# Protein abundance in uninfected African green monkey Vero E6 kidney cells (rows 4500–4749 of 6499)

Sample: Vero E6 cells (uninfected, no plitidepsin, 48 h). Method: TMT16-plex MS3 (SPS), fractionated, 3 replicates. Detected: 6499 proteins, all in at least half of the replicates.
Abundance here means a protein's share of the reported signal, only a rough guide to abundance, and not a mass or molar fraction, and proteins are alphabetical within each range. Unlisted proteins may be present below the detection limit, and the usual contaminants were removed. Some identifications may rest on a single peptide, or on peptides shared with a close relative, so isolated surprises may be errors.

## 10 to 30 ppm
gene	protein name	organism
ACADVL	Very long-chain specific acyl-CoA dehydrogenase, mitochondrial	Macaca fascicularis
ACSF2	Medium-chain acyl-CoA ligase ACSF2, mitochondrial	Macaca fascicularis
AGPAT5	1-acyl-sn-glycerol-3-phosphate acyltransferase epsilon	Homo sapiens
AMACR	Alpha-methylacyl-CoA racemase	Homo sapiens
AMDHD2	N-acetylglucosamine-6-phosphate deacetylase	Homo sapiens
ANKRD39	Ankyrin repeat domain-containing protein 39	Homo sapiens
AP5M1	AP-5 complex subunit mu-1	Macaca fascicularis
APBB2	Amyloid beta precursor protein binding family B member 2	Homo sapiens
ARHGEF17	Rho guanine nucleotide exchange factor 17	Homo sapiens
ARL10	ADP-ribosylation factor-like protein 10	Homo sapiens
ARMT1	Damage-control phosphatase ARMT1	Homo sapiens
ASCC2	Activating signal cointegrator 1 complex subunit 2	Homo sapiens
ATG4C	Cysteine protease ATG4C	Homo sapiens
ATXN3	Ataxin-3	Homo sapiens
BABAM1	BRISC and BRCA1-A complex member 1	Pongo abelii
BACC1	BPTF-associated chromatin complex component 1	Homo sapiens
BANF1	Barrier-to-autointegration factor	Homo sapiens
BCL7B	B-cell CLL/lymphoma 7 protein family member B	Homo sapiens
BICRA	BRD4-interacting chromatin-remodeling complex-associated protein	Homo sapiens
BPNT2	Golgi-resident adenosine 3',5'-bisphosphate 3'-phosphatase	Callithrix jacchus
BRAP	BRCA1-associated protein	Homo sapiens
BRF1	Transcription factor IIIB 90 kDa subunit	Homo sapiens
C1GALT1	Glycoprotein-N-acetylgalactosamine 3-beta-galactosyltransferase 1	Homo sapiens
CADPS2	Calcium-dependent secretion activator 2	Homo sapiens
CASC3	Protein CASC3	Homo sapiens
CASP2	Caspase-2	Homo sapiens
CASP3	Caspase-3	Macaca fascicularis
CCT3	T-complex protein 1 subunit gamma	Homo sapiens
CD59	CD59 glycoprotein	Chlorocebus sabaeus
CDC34	Ubiquitin-conjugating enzyme E2 R1	Homo sapiens
CELSR2	Cadherin EGF LAG seven-pass G-type receptor 2	Homo sapiens
CEP128	Centrosomal protein of 128 kDa	Homo sapiens
CIAO3	Cytosolic iron-sulfur assembly component 3	Homo sapiens
CLASRP	CLK4-associating serine/arginine rich protein	Homo sapiens
CLEC3B	Tetranectin	Homo sapiens
CLK4	Dual specificity protein kinase CLK4	Homo sapiens
CNOT4	CCR4-NOT transcription complex subunit 4	Homo sapiens
COL6A2	Collagen alpha-2(VI) chain	Homo sapiens
COQ8A	Atypical kinase COQ8A, mitochondrial	Homo sapiens
COQ9	Ubiquinone biosynthesis protein COQ9, mitochondrial	Homo sapiens
COX15	Heme A synthase COX15	Homo sapiens
CPT2	Carnitine O-palmitoyltransferase 2, mitochondrial	Homo sapiens
CYB5B	Cytochrome b5 type B	Homo sapiens
DCK	Deoxycytidine kinase	Homo sapiens
DCP2	m7GpppN-mRNA hydrolase	Pongo abelii
DDX28	Probable ATP-dependent RNA helicase DDX28	Macaca fascicularis
DDX46	Probable ATP-dependent RNA helicase DDX46	Homo sapiens
DIP2A	Disco-interacting protein 2 homolog A	Homo sapiens
DNAJA3	DnaJ homolog subfamily A member 3, mitochondrial	Homo sapiens
DNASE1L1	Deoxyribonuclease-1-like 1	Chlorocebus sabaeus
DPY19L4	Probable C-mannosyltransferase DPY19L4	Homo sapiens
DPY30	Protein dpy-30 homolog	Homo sapiens
DUSP23	Dual specificity protein phosphatase 23	Homo sapiens
EDEM3	ER degradation-enhancing alpha-mannosidase-like protein 3	Homo sapiens
EIF5B	Eukaryotic translation initiation factor 5B	Homo sapiens
EIF5B	Eukaryotic translation initiation factor 5B	Pongo abelii
EMC4	ER membrane protein complex subunit 4	Homo sapiens
EMSY	BRCA2-interacting transcriptional repressor EMSY	Homo sapiens
ERBIN	Erbin	Homo sapiens
ERLIN1	Erlin-1	Pongo abelii
ETNK1	Ethanolamine kinase 1	Homo sapiens
FABP4	Fatty acid-binding protein, adipocyte	Homo sapiens
FAM169A	Soluble lamin-associated protein of 75 kDa	Homo sapiens
FAR1	Fatty acyl-CoA reductase 1	Homo sapiens
FBXL20	F-box/LRR-repeat protein 20	Homo sapiens
FGFR1	Fibroblast growth factor receptor 1	Homo sapiens
FGFR1OP2	FGFR1 oncogene partner 2	Homo sapiens
FKBP5	Peptidyl-prolyl cis-trans isomerase FKBP5	Homo sapiens
GFM1	Elongation factor G, mitochondrial	Homo sapiens
GGT7	Glutathione hydrolase 7	Homo sapiens
GKAP1	G kinase-anchoring protein 1	Homo sapiens
GMPR	GMP reductase 1	Homo sapiens
GNB4	Guanine nucleotide-binding protein subunit beta-4	Homo sapiens
GOLPH3L	Golgi phosphoprotein 3-like	Homo sapiens
GPATCH11	G patch domain-containing protein 11	Homo sapiens
GRK6	G protein-coupled receptor kinase 6	Homo sapiens
GSDME	Gasdermin-E	Homo sapiens
GSTM1	Glutathione S-transferase Mu 1	Macaca fascicularis
HAUS5	HAUS augmin-like complex subunit 5	Homo sapiens
HAUS6	HAUS augmin-like complex subunit 6	Homo sapiens
HECA	Headcase protein homolog	Homo sapiens
HMGXB4	HMG domain-containing protein 4	Homo sapiens
HMMR	Hyaluronan mediated motility receptor	Homo sapiens
HRAS	GTPase HRas	Homo sapiens
IARS2	Isoleucine--tRNA ligase, mitochondrial	Macaca fascicularis
IDH1	Isocitrate dehydrogenase [NADP] cytoplasmic	Homo sapiens
IFIH1	Interferon-induced helicase C domain-containing protein 1	Homo sapiens
INTS2	Integrator complex subunit 2	Homo sapiens
IP6K1	Inositol hexakisphosphate kinase 1	Homo sapiens
ISCA1	Iron-sulfur cluster assembly 1 homolog, mitochondrial	Homo sapiens
ISYNA1	Inositol-3-phosphate synthase 1	Homo sapiens
JADE3	Protein Jade-3	Homo sapiens
KANK1	KN motif and ankyrin repeat domain-containing protein 1	Homo sapiens
KAT2A	Histone acetyltransferase KAT2A	Homo sapiens
KBTBD6	Kelch repeat and BTB domain-containing protein 6	Homo sapiens
KIAA0513	Uncharacterized protein KIAA0513	Homo sapiens
KIAA2013	Uncharacterized protein KIAA2013	Homo sapiens
KIF13A	Kinesin-like protein KIF13A	Homo sapiens
KIF1B	Kinesin-like protein KIF1B	Homo sapiens
KIF22	Kinesin-like protein KIF22	Homo sapiens
KIF7	Kinesin-like protein KIF7	Homo sapiens
KIFC1	Kinesin-like protein KIFC1	Homo sapiens
LENG8	Leukocyte receptor cluster member 8	Homo sapiens
LEO1	RNA polymerase-associated protein LEO1	Homo sapiens
LYRM9	LYR motif-containing protein 9	Homo sapiens
MACO1	Macoilin	Homo sapiens
MAGI3	Membrane-associated guanylate kinase, WW and PDZ domain-containing protein 3	Homo sapiens
MALSU1	Mitochondrial assembly of ribosomal large subunit protein 1	Homo sapiens
MARK3	MAP/microtubule affinity-regulating kinase 3	Homo sapiens
MARS2	Methionine--tRNA ligase, mitochondrial	Homo sapiens
MED28	Mediator of RNA polymerase II transcription subunit 28	Homo sapiens
METTL1	tRNA (guanine-N(7)-)-methyltransferase	Homo sapiens
METTL15	12S rRNA N(4)-cytidine methyltransferase METTL15	Homo sapiens
MICU2	Calcium uptake protein 2, mitochondrial	Homo sapiens
MMTAG2	Multiple myeloma tumor-associated protein 2	Homo sapiens
MON1B	Vacuolar fusion protein MON1 homolog B	Macaca fascicularis
MOSPD2	Motile sperm domain-containing protein 2	Homo sapiens
MPZL1	Myelin protein zero-like protein 1	Homo sapiens
MRPS14	Small ribosomal subunit protein uS14m	Homo sapiens
MSTO1	Protein misato homolog 1	Macaca fascicularis
MTCL3	Microtubule cross-linking factor 3	Homo sapiens
MTRFR	Mitochondrial translation release factor in rescue	Homo sapiens
NCAPD3	Condensin-2 complex subunit D3	Homo sapiens
NCAPG2	Condensin-2 complex subunit G2	Homo sapiens
NCAPH2	Condensin-2 complex subunit H2	Homo sapiens
NCKIPSD	NCK-interacting protein with SH3 domain	Homo sapiens
NDST1	Bifunctional heparan sulfate N-deacetylase/N-sulfotransferase 1	Homo sapiens
NFAT5	Nuclear factor of activated T-cells 5	Homo sapiens
NFATC3	Nuclear factor of activated T-cells, cytoplasmic 3	Homo sapiens
NFX1	Transcriptional repressor NF-X1	Homo sapiens
NIPA1	Magnesium transporter NIPA1	Homo sapiens
NKTR	NK-tumor recognition protein	Homo sapiens
NMNAT1	Nicotinamide/nicotinic acid mononucleotide adenylyltransferase 1	Homo sapiens
NOP56	Nucleolar protein 56	Macaca fascicularis
NSRP1	Nuclear speckle splicing regulatory protein 1	Homo sapiens
NUP210L	Nuclear pore membrane glycoprotein 210-like	Homo sapiens
NXF5	Nuclear RNA export factor 5	Homo sapiens
OGFOD1	Prolyl 3-hydroxylase OGFOD1	Pongo abelii
ORC5	Origin recognition complex subunit 5	Homo sapiens
OSGEPL1	tRNA N6-adenosine threonylcarbamoyltransferase, mitochondrial	Homo sapiens
P30517	Saoe class I histocompatibility antigen, C alpha chain	Saguinus oedipus
PACS2	Phosphofurin acidic cluster sorting protein 2	Homo sapiens
PAXX	Protein PAXX	Homo sapiens
PCNT	Pericentrin	Homo sapiens
PFDN1	Prefoldin subunit 1	Pongo abelii
PFKM	ATP-dependent 6-phosphofructokinase, muscle type	Macaca fascicularis
PGAP4	GPI-N-acetylgalactosamine transferase PGAP4	Homo sapiens
PGK2	Phosphoglycerate kinase 2	Macaca fascicularis
PGM2L1	Glucose 1,6-bisphosphate synthase	Pongo abelii
PGS1	CDP-diacylglycerol--glycerol-3-phosphate 3-phosphatidyltransferase, mitochondrial	Homo sapiens
PHF20	PHD finger protein 20	Homo sapiens
PI4KB	Phosphatidylinositol 4-kinase beta	Homo sapiens
PIBF1	Progesterone-induced-blocking factor 1	Homo sapiens
PIGN	GPI ethanolamine phosphate transferase 1	Homo sapiens
PINX1	PIN2/TERF1-interacting telomerase inhibitor 1	Homo sapiens
PLEKHA8	Pleckstrin homology domain-containing family A member 8	Homo sapiens
PLEKHO2	Pleckstrin homology domain-containing family O member 2	Homo sapiens
PLGRKT	Plasminogen receptor (KT)	Homo sapiens
POLRMT	DNA-directed RNA polymerase, mitochondrial	Homo sapiens
POU2F1	POU domain, class 2, transcription factor 1	Homo sapiens
PPCDC	Phosphopantothenoylcysteine decarboxylase	Homo sapiens
PPP6R2	Serine/threonine-protein phosphatase 6 regulatory subunit 2	Homo sapiens
PRKAB1	5'-AMP-activated protein kinase subunit beta-1	Homo sapiens
PROSER2	Proline and serine-rich protein 2	Homo sapiens
PTPN3	Tyrosine-protein phosphatase non-receptor type 3	Homo sapiens
PVR	Poliovirus receptor homolog	Chlorocebus sabaeus
RAD54L2	Helicase ARIP4	Homo sapiens
RALGAPA2	Ral GTPase-activating protein subunit alpha-2	Homo sapiens
RASA3	Ras GTPase-activating protein 3	Homo sapiens
RBBP9	Serine hydrolase RBBP9	Homo sapiens
RBIS	Ribosomal biogenesis factor	Homo sapiens
RBM4	RNA-binding protein 4	Homo sapiens
RBM45	RNA-binding protein 45	Homo sapiens
RCOR3	REST corepressor 3	Homo sapiens
REEP3	Receptor expression-enhancing protein 3	Homo sapiens
RELB	Transcription factor RelB	Homo sapiens
RHBDF2	Inactive rhomboid protein 2	Homo sapiens
RHOT2	Mitochondrial Rho GTPase 2	Homo sapiens
RHPN2P1	Putative rhophilin-2-like protein RHPN2P1	Homo sapiens
RIGI	Antiviral innate immune response receptor RIG-I	Homo sapiens
RPS6KC1	Ribosomal protein S6 kinase delta-1	Homo sapiens
RRS1	Ribosome biogenesis regulatory protein homolog	Homo sapiens
RSRC2	Arginine/serine-rich coiled-coil protein 2	Homo sapiens
RTEL1	Regulator of telomere elongation helicase 1	Homo sapiens
RWDD1	RWD domain-containing protein 1	Homo sapiens
RXRB	Retinoic acid receptor RXR-beta	Homo sapiens
SART3	Spliceosome associated factor 3, U4/U6 recycling protein	Homo sapiens
SDSL	Serine dehydratase-like	Homo sapiens
SECISBP2L	Selenocysteine insertion sequence-binding protein 2-like	Homo sapiens
SHB	SH2 domain-containing adapter protein B	Homo sapiens
SINHCAF	SIN3-HDAC complex-associated factor	Homo sapiens
SLC15A4	Solute carrier family 15 member 4	Homo sapiens
SLC1A4	Neutral amino acid transporter A	Homo sapiens
SLC1A5	Neutral amino acid transporter B(0)	Homo sapiens
SLC25A13	Electrogenic aspartate/glutamate antiporter SLC25A13, mitochondrial	Macaca fascicularis
SLC30A7	Zinc transporter 7	Homo sapiens
SMG7	Nonsense-mediated mRNA decay factor SMG7	Homo sapiens
SMG9	Nonsense-mediated mRNA decay factor SMG9	Homo sapiens
SNAP29	Synaptosomal-associated protein 29	Homo sapiens
SNUPN	Snurportin-1	Homo sapiens
SNX7	Sorting nexin-7	Homo sapiens
SORT1	Sortilin	Homo sapiens
SPATS2	Spermatogenesis-associated serine-rich protein 2	Homo sapiens
SPINT2	Kunitz-type protease inhibitor 2	Homo sapiens
STK35	Serine/threonine-protein kinase 35	Homo sapiens
STK38L	Serine/threonine-protein kinase 38-like	Homo sapiens
STON2	Stonin-2	Homo sapiens
SYF2	Pre-mRNA-splicing factor SYF2	Homo sapiens
SYNJ2	Synaptojanin-2	Homo sapiens
TAB2	TGF-beta-activated kinase 1 and MAP3K7-binding protein 2	Homo sapiens
TAGLN	Transgelin	Homo sapiens
TAMM41	Phosphatidate cytidylyltransferase, mitochondrial	Homo sapiens
TBC1D22B	TBC1 domain family member 22B	Homo sapiens
TCP1	T-complex protein 1 subunit alpha	Homo sapiens
TDP2	Tyrosyl-DNA phosphodiesterase 2	Homo sapiens
TENT4B	Terminal nucleotidyltransferase 4B	Homo sapiens
TEPSIN	AP-4 complex accessory subunit Tepsin	Homo sapiens
TEX2	Testis-expressed protein 2	Homo sapiens
TGS1	Trimethylguanosine synthase	Homo sapiens
THNSL2	Threonine synthase-like 2	Homo sapiens
THTPA	Thiamine-triphosphatase	Macaca fascicularis
TMCO1	Calcium load-activated calcium channel	Homo sapiens
TMED3	Transmembrane emp24 domain-containing protein 3	Homo sapiens
TMED8	Protein TMED8	Homo sapiens
TMEM19	Transmembrane protein 19	Homo sapiens
TMEM260	Protein O-mannosyl-transferase TMEM260	Homo sapiens
TNIP1	TNFAIP3-interacting protein 1	Homo sapiens
TPK1	Thiamine pyrophosphokinase 1	Homo sapiens
TRABD	TraB domain-containing protein	Homo sapiens
TSEN2	tRNA-splicing endonuclease subunit Sen2	Homo sapiens
TSR1	Pre-rRNA-processing protein TSR1 homolog	Homo sapiens
TTI1	TELO2-interacting protein 1 homolog	Homo sapiens
TUBA4A	Tubulin alpha-4A chain	Homo sapiens
TYW1	S-adenosyl-L-methionine-dependent tRNA 4-demethylwyosine synthase TYW1	Homo sapiens
UBAC2	Ubiquitin-associated domain-containing protein 2	Macaca fascicularis
UBE2C	Ubiquitin-conjugating enzyme E2 C	Macaca fascicularis
UBR3	E3 ubiquitin-protein ligase UBR3	Homo sapiens
UEVLD	Ubiquitin-conjugating enzyme E2 variant 3	Homo sapiens
UTP23	rRNA-processing protein UTP23 homolog	Homo sapiens
VCAN	Versican core protein	Macaca nemestrina
VIM	Vimentin	Pan troglodytes
WDR74	WD repeat-containing protein 74	Homo sapiens
XIAP	E3 ubiquitin-protein ligase XIAP	Homo sapiens
YTHDF1	YTH domain-containing family protein 1	Homo sapiens
ZBTB10	Zinc finger and BTB domain-containing protein 10	Homo sapiens
ZCCHC17	Zinc finger CCHC domain-containing protein 17	Homo sapiens
ZFAND1	AN1-type zinc finger protein 1	Homo sapiens
ZFAND6	AN1-type zinc finger protein 6	Homo sapiens
ZNF668	Zinc finger protein 668	Homo sapiens
ZNRD2	Protein ZNRD2	Homo sapiens